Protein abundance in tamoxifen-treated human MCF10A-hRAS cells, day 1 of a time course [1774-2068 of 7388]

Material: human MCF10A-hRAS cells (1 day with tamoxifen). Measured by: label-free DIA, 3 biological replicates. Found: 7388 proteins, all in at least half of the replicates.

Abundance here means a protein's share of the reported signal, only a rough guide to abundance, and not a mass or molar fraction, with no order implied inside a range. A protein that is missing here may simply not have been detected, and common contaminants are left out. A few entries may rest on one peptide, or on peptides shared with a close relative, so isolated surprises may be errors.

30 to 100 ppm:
• ADISSP
• AGFG1
• AKR7A2
• ALDH3A2
• ALG5
• ANKRD17
• AP1G2
• AP3M1
• AP3S1
• ARF6
• ARL1
• ARMT1
• ASCC1
• ATAD1
• ATG3
• ATP2B4
• BIRC6
• BPNT1
• BTBD2
• BTF3L4
• BYSL
• CARMIL1
• CAVIN2
• CCDC22
• CCDC6
• CERS2
• CHMP2A
• CLIC4
• COG5
• COL12A1
• CORO1A
• CPSF3
• CPT2
• CRTAP
• CSNK2A2
• CSRP1
• CSTF2
• CSTF3
• CTSZ
• CUL5
• CYB5A
• DBT
• DDX20
• DDX39A
• DDX41
• DERL1
• DGKA
• DHRS7
• DHX16
• DHX36
• DIS3L2
• DNAAF5
• DNAJC9
• DOCK7
• DVL2
• EIF2AK4
• EIF2B1
• EIF2B4
• EIF4G3
• ELOVL1
• ELP3
• EMC7
• ENDOG
• ENSA
• EPB41L1
• EXOSC2
• FAM50A
• FAM91A1
• FASTKD2
• FASTKD5
• FAT1
• FDXR
• FECH
• FKBP2
• FNBP1L
• FRYL
• GALE
• GBP1
• GCLM
• GMFB
• GNL2
• GNS
• GOPC
• GORASP2
• GRB2
• H1-4
• HAT1
• HDHD5
• HEBP2
• HECTD1
• HGH1
• HGS
• HIGD1A
• HIP1R
• HKDC1
• HMGB2
• HNRNPH2
• HSD17B2
• HSDL2
• HSPBP1
• HTT
• IBA57
• IK
• INPP4B
• IST1
• ITCH
• IVD
• KDM1A
• KGD4
• LAMP2
• LDHAL6B
• LEMD3
• LNPEP
• LRRC40
• LSM2
• LSM4
• MAN2A1
• MAP2K3
• MAPK3
• MCU
• MEMO1
• METAP2
• MICALL1
• MLKL
• MPST
• MRPL1
• MRPL11
• MRPL19
• MRPL28
• MRPL38
• MRPL41
• MRPL43
• MRPL44
• MRPL9
• MRPS26
• MRPS28
• MRPS31
• MRPS5
• MRRF
• MSH6
• MSLN
• MTA1
• MTOR
• MUC1
• MYCBP
• NAA25
• NAA35
• NAGK
• NAT2
• NCEH1
• NCSTN
• NDUFA5
• NDUFA6
• NDUFA8
• NEDD4L
• NELFB
• NHLRC2
• NHSL3
• NMT1
• NOL10
• NOL11
• NOP14
• NOP53
• NPC1
• NRGN
• NSMAF
• NT5C2
• NUDT19
• NUP133
• NUP160
• NUP62
• NXF1
• OSBP
• OSTF1
• OXNAD1
• PACSIN2
• PAIP1
• PAPOLA
• PCBD1
• PCYT1A
• PDE12
• PDHX
• PDLIM4
• PELP1
• PGRMC2
• PIP4K2C
• PITPNA
• PKN2
• PLXNB2
• POFUT1
• POLR1A
• POLR2A
• PPAT
• PPCS
• PPFIBP1
• PPP2R2D
• PPP2R5D
• PPP5C
• PRKAR1A
• PRKAR2B
• PRKCD
• PRPF3
• PRPS1
• PRPSAP2
• PRXL2A
• PSCA
• PTGES2
• PTPN23
• PTRH2
• PYCR2
• PYCR3
• PYM1
• RABEP2
• RAE1
• RALBP1
• RAVER1
• RBM8A
• REXO2
• RIC8A
• RIN1
• RMDN1
• ROCK2
• RPL37A
• RPRD1B
• RRP1B
• SCAMP3
• SCARB2
• SCEL
• SCRN3
• SCYL1
• SDCBP2
• SEC11A
• SEC24B
• SFXN3
• SH3GLB1
• SKIC8
• SLC12A2
• SLC25A22
• SLC25A4
• SLC27A4
• SLTM
• SMC4
• SMCHD1
• SNW1
• SNX12
• SNX4
• SPECC1
• SSR3
• STT3B
• STX4
• STXBP2
• SUMO2
• SYMPK
• TANGO6
• TAX1BP3
• TBC1D9B
• TBCB
• TBCD
• TEX10
• THEM6
• TIMM8A
• TKFC
• TLE3
• TMX1
• TMX3
• TPM1
• TPM2
• TRAPPC3
• TRIP11
• TRIP6
• TRMT112
• TSFM
• U2AF1
• UBAP2
• UBE3A
• UBE3C
• UBR5
• UBTF
• UBXN1
• UNC13D
• UROD
• USP15
• USP47
• USP8
• UTP4
• UTRN
• WASHC5
• YLPM1
• YME1L1
• ZC3H15
• ZC3HAV1
• ZFR
• ZNF207
• ZNF638
• ZNF654